flnbl filamin B, like, Danio rerio

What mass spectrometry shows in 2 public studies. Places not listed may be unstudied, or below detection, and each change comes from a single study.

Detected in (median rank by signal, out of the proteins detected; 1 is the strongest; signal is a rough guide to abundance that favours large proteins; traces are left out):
  sperm	no. 100 of 4700 (1 study)
  ventricle	no. 2000 of 5000 (1 study)
  atrium	no. 2300 of 5300 (1 study)